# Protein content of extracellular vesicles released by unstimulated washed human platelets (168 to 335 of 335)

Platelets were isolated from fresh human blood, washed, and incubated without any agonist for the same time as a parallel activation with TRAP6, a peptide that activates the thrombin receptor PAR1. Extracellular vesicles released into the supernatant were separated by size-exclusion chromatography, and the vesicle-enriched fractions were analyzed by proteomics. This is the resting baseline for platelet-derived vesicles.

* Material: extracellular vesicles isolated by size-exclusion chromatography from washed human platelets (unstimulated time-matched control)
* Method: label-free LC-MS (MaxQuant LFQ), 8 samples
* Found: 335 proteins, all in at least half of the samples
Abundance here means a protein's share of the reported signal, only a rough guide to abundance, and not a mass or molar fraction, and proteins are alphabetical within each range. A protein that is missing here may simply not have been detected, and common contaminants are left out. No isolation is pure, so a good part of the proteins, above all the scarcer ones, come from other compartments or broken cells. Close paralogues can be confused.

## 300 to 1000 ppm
Gene,Protein name
ACTR2,Actin-related protein 2
ANXA5,Annexin A5
APP,Amyloid-beta precursor protein
ARPC2,Actin-related protein 2/3 complex subunit 2
ATP2A3,Sarcoplasmic/endoplasmic reticulum calcium ATPase 3
AZGP1,Zinc-alpha-2-glycoprotein
BIN2,Bridging integrator 2
CALD1,Caldesmon
CANX,Calnexin
CAPN1,Calpain-1 catalytic subunit
CAPNS1,Calpain small subunit 1
CAPZB,F-actin-capping protein subunit beta
CD226,CD226 antigen
CD55,Complement decay-accelerating factor
CLEC1B,C-type lectin domain family 1 member B
CLTC,Clathrin heavy chain 1
CNN2,Calponin-2
CRKL,Crk-like protein
CYB5R3,NADH-cytochrome b5 reductase 3
CYCS,Cytochrome c
DNM1L,Dynamin-1-like protein
DSTN,Destrin
EHD3,EH domain-containing protein 3
EMILIN1,EMILIN-1
F5,Coagulation factor V
GDI2,Rab GDP dissociation inhibitor beta
GPX1,Glutathione peroxidase 1
HP/HPR,Haptoglobin
HSP90B1,Endoplasmin
JAM3,Junctional adhesion molecule C
LAMP1,Lysosome-associated membrane glycoprotein 1
MDH2,"Malate dehydrogenase, mitochondrial"
MIF,Macrophage migration inhibitory factor
MPIG6B,Megakaryocyte and platelet inhibitory receptor G6b
NEXN,Nexilin
NME2/NME2P1,Nucleoside diphosphate kinase B
P4HB,Protein disulfide-isomerase
PRDX2,Peroxiredoxin-2
PRDX5,"Peroxiredoxin-5, mitochondrial"
PRKAR1A,cAMP-dependent protein kinase type I-alpha regulatory subunit
RAB1B,Ras-related protein Rab-1B
RAP2B,Ras-related protein Rap-2b
SERPINB1,Leukocyte elastase inhibitor
SLC25A5,ADP/ATP translocase 2
STX11,Syntaxin-11
STXBP2,Syntaxin-binding protein 2
TUBA8,Tubulin alpha-8 chain
TYMP,Thymidine phosphorylase
VASP,Vasodilator-stimulated phosphoprotein

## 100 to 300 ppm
Gene,Name
ABI1,Abl interactor 1
ACTN4,Alpha-actinin-4
ALOX12,Polyunsaturated fatty acid lipoxygenase ALOX12
ANXA11,Annexin A11
ANXA3,Annexin A3
ANXA7,Annexin A7
APOA1,Apolipoprotein A-I
ARHGDIA,Rho GDP-dissociation inhibitor 1
ARL6IP5,PRA1 family protein 3
ARPC1B,Actin-related protein 2/3 complex subunit 1B
ATP2A2,Sarcoplasmic/endoplasmic reticulum calcium ATPase 2
ATP5F1D,"ATP synthase F(1) complex subunit delta, mitochondrial"
CA1,Carbonic anhydrase 1
CALU,Calumenin
CD59,CD59 glycoprotein
CLIC4,Chloride intracellular channel protein 4
CS,"Citrate synthase, mitochondrial"
CTSD,Cathepsin D
CYFIP1,Cytoplasmic FMR1-interacting protein 1
DBI,Acyl-CoA-binding protein
DBN1,Drebrin
DBNL,Drebrin-like protein
DMTN,Dematin
DSP,Desmoplakin
EEF1A1/EEF1A1P5/EEF1A2,Elongation factor 1-alpha 1
EEF1G,Elongation factor 1-gamma
EIF5A/EIF5AL1,Eukaryotic translation initiation factor 5A-1
FN1,Fibronectin
FYB1,FYN-binding protein 1
G6PD,Glucose-6-phosphate 1-dehydrogenase
GDI1,Rab GDP dissociation inhibitor alpha
GMFG,Glia maturation factor gamma
GNA13,Guanine nucleotide-binding protein subunit alpha-13
GNAZ,Guanine nucleotide-binding protein G(z) subunit alpha
GPI,Glucose-6-phosphate isomerase
HPSE,Heparanase
HSPA1A/HSPA1B,Heat shock 70 kDa protein 1A
IGHA1/IGHA2,Immunoglobulin heavy constant alpha 1
LAMP2,Lysosome-associated membrane glycoprotein 2
LAMTOR1,Ragulator complex protein LAMTOR1
LRRFIP2,Leucine-rich repeat flightless-interacting protein 2
LY6G6F,Lymphocyte antigen 6 complex locus protein G6f
LYN,Tyrosine-protein kinase Lyn
MANF,Mesencephalic astrocyte-derived neurotrophic factor
MAPRE1,Microtubule-associated protein RP/EB family member 1
MAPRE2,Microtubule-associated protein RP/EB family member 2
MDH1,"Malate dehydrogenase, cytoplasmic"
MGLL,Monoglyceride lipase
MYLK,"Myosin light chain kinase, smooth muscle"
NAP1L1,Nucleosome assembly protein 1-like 1
NCK2,Cytoplasmic protein NCK2
NID1,Nidogen-1
PCBP1,Poly(rC)-binding protein 1
PEBP1,Phosphatidylethanolamine-binding protein 1
PGAM1/PGAM2,Phosphoglycerate mutase 1
PGD,"6-phosphogluconate dehydrogenase, decarboxylating"
PPIF,"Peptidyl-prolyl cis-trans isomerase F, mitochondrial"
PPP1CA,Serine/threonine-protein phosphatase PP1-alpha catalytic subunit
PRKCSH,Glucosidase 2 subunit beta
PSMA6,Proteasome subunit alpha type-6
PSMA7,Proteasome subunit alpha type-7
RAB32,Ras-related protein Rab-32
RAB5C,Ras-related protein Rab-5C
RAB8A,Ras-related protein Rab-8A
RAD23B,UV excision repair protein RAD23 homolog B
RALB,Ras-related protein Ral-B
RASA3,Ras GTPase-activating protein 3
RGS10,Regulator of G-protein signaling 10
SACM1L,Phosphatidylinositol-3-phosphatase SAC1
SKAP2,Src kinase-associated phosphoprotein 2
SLC4A1,Band 3 anion transport protein
SNCA,Alpha-synuclein
SRI,Sorcin
STIM1,Stromal interaction molecule 1
STIP1,Stress-induced-phosphoprotein 1
STX7,Syntaxin-7
SYTL4,Synaptotagmin-like protein 4
TALDO1,Transaldolase
TBCA,Tubulin-specific chaperone A
TBXAS1,Thromboxane-A synthase
TF,Serotransferrin
TMOD3,Tropomodulin-3
TPP1,Tripeptidyl-peptidase 1
TPT1,Translationally-controlled tumor protein
TSPAN33,Tetraspanin-33
TTR,Transthyretin
VAPA,Vesicle-associated membrane protein-associated protein A
VCP,Transitional endoplasmic reticulum ATPase
VDAC1,Non-selective voltage-gated ion channel VDAC1
VDAC3,Non-selective voltage-gated ion channel VDAC3

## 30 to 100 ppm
Symbol,Protein
AKR7A2/AKR7L,Aflatoxin B1 aldehyde reductase member 2
APRT,Adenine phosphoribosyltransferase
ARF4,ADP-ribosylation factor 4
ARHGAP1,Rho GTPase-activating protein 1
CAPZA2,F-actin-capping protein subunit alpha-2
CCT2,T-complex protein 1 subunit beta
CCT8,T-complex protein 1 subunit theta
EHD1,EH domain-containing protein 1
ERBIN,Erbin
GLO1,Lactoylglutathione lyase
HSPD1,"60 kDa heat shock protein, mitochondrial"
INF2,Inverted formin-2
LAMTOR5,Ragulator complex protein LAMTOR5
PDIA6,Protein disulfide-isomerase A6
PFKP,"ATP-dependent 6-phosphofructokinase, platelet type"
PLG,Plasminogen
PSMA5,Proteasome subunit alpha type-5
PSME1,Proteasome activator complex subunit 1
PTPN6,Tyrosine-protein phosphatase non-receptor type 6
SEPTIN6,Septin-6
SERPINA1,Alpha-1-antitrypsin
SLC25A6,ADP/ATP translocase 3
SULT1A4/SULT1A3,Sulfotransferase 1A4
TCP1,T-complex protein 1 subunit alpha
TKT,Transketolase
UNC13D,Protein unc-13 homolog D
VDAC2,Non-selective voltage-gated ion channel VDAC2
VTN,Vitronectin

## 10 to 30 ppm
Gene name,Description
TJP2,Tight junction protein 2